SPBC11C11.06c Uncharacterized protein C11C11.06c, Schizosaccharomyces pombe

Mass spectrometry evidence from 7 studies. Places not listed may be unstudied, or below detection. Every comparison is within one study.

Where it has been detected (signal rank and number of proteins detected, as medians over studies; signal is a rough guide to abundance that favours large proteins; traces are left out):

cultured cells	rank 1000 of 1800 (4 studies, 710 to 1400)

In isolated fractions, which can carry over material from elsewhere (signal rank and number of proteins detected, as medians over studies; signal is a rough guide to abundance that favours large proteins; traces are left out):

cultured cells, culture medium	rank 180 of 2800 (1 study)

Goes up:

thiamine (4 h, slp1 repression) vs 0 h, in fission yeast p41-nmt1:slp1 cells grown in EMM: 2.2× (n=4)
thiamine (5 h, slp1 repression) vs 0 h, in fission yeast p41-nmt1:slp1 cells grown in EMM: 2.2× (n=4)
thiamine (6 h, slp1 repression) vs 0 h, in fission yeast p41-nmt1:slp1 cells grown in EMM: 2.2× (n=4)
phosphate-free medium for 4 h vs before starvation, in Schizosaccharomyces pombe whole-cell lysates: 3.1×
phosphate-free medium for 8 h vs before starvation, in Schizosaccharomyces pombe whole-cell lysates: 4.7×
phosphate-free medium for 12 h vs before starvation, in Schizosaccharomyces pombe whole-cell lysates: 5.7×
phosphate-free medium for 24 h vs before starvation, in Schizosaccharomyces pombe whole-cell lysates: 6.6×

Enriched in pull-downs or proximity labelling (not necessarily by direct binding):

Epe1-GFP pull-down vs untagged control, in anti-GFP pull-downs from Schizosaccharomyces pombe cells: 2.4× (n=3)